Glycine--tRNA ligase, chloroplastic/mitochondrial 2 (EDD1), Arabidopsis thaliana

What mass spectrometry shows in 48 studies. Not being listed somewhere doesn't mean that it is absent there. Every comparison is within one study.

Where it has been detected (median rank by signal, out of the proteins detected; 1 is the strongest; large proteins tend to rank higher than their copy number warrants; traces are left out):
- leaf epidermis [rank 900 of 3700 (1 study)]
- leaf epidermis (Arabidopsis thaliana with Fusarium graminearum) [rank 1000 of 3600 (1 study)]
- rosette [rank 1100 of 3800 (3 studies, 790 to 2000)]
- shoot [rank 1200 of 4400 (5 studies, 770 to 1900)]
- seedling [rank 1200 of 4300 (17 studies, middle half 1000 to 1900)]
- whole plant [rank 1200 of 4600 (5 studies, 1100 to 4300)]
- leaf [rank 1100 of 2600 (11 studies, middle half 920 to 1200)]
- cultured cells [rank 1400 of 3500 (1 study)]
- seedling (Arabidopsis thaliana with Actinacidiphila cocklensis) [rank 1300 of 2400 (1 study)]
- seedling (Arabidopsis thaliana with Actinacidiphila bryophytorum) [rank 1400 of 2400 (1 study)]
- root [rank 3200 of 6600 (3 studies, 2600 to 3800)]
- seed [rank 4000 of 7800 (1 study)]
- cell suspension culture [rank 3300 of 4800 (1 study)]

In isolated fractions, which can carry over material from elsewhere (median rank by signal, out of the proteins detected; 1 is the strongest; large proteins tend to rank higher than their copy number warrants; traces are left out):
- cotyledon, soluble fraction [rank 420 of 1800 (1 study)]
- hypocotyl, cytosol [rank 860 of 2900 (1 study)]

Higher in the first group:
- seeds of Arabidopsis thaliana accession Col-0; imbibed (48 h) vs after-ripened seeds, monosomal fraction: 3.5-fold (n=3)
- seedlings of Arabidopsis thaliana Col-0; clpc1 mutant vs wild type: 1.5-fold (n=3)
- whole seedlings of Arabidopsis thaliana Col-0 grown 3 days in the dark; 24 h white light vs 0 h (etiolated): 1.6-fold (n=3)
- whole seedlings of Arabidopsis thaliana Col-0 grown 3 days in the dark; 48 h white light vs 0 h (etiolated): 2-fold (n=3)
- whole seedlings of Arabidopsis thaliana Col-0 grown 3 days in the dark; 72 h white light vs 0 h (etiolated): 2.1-fold (n=3)
- whole seedlings of Arabidopsis thaliana Col-0 grown 3 days in the dark; 96 h white light vs 0 h (etiolated): 2-fold (n=3)
- Arabidopsis thaliana cell suspension cultures; light-grown vs dark-grown: 1.7-fold (n=4)

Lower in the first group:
- seeds of Arabidopsis thaliana accession Cvi-0 vs seeds of Arabidopsis thaliana accession Col-0; Cvi-0 vs Col-0, imbibed seeds, monosomal fraction: 2.9-fold (n=3)
- seeds of Arabidopsis thaliana accession Cvi-0 vs seeds of Arabidopsis thaliana accession Col-0; Cvi-0 vs Col-0, imbibed seeds, polysomal fraction: 2.5-fold (n=3)
- 6-day-old Arabidopsis thaliana Col-0 seedlings; lincomycin vs untreated, in Col-0: 4.1-fold (n=3)
- Arabidopsis thaliana Col-0 plants; nitrogen starvation vs control with nitrogen: 2.1-fold (n=4)
- Arabidopsis thaliana plants; nitrogen starvation vs control with nitrogen, in atg5 knockout: 2.1-fold (n=4)
- Arabidopsis thaliana plants; nitrogen starvation vs control with nitrogen, in atg7 knockout: 1.6-fold (n=4)
- Arabidopsis thaliana plants; nitrogen starvation vs control with nitrogen, in atg8 nine-gene mutant: 1.6-fold (n=4)

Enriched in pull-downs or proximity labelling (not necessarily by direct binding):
- mitochondria from flower buds of Arabidopsis thaliana expressing the IMTACT construct; IMTACT affinity-purified vs crude mitochondrial fraction, flower buds: 2.6-fold (n=4)
- anti-GFP pull-downs from leaves of adult Arabidopsis thaliana plants inoculated with Pseudomonas syringae pv. tomato DC3000 hrcC-; YFP-RH3 pull-down vs untransformed control, Pst DC3000 hrcC- inoculated: 3.4-fold (n=3)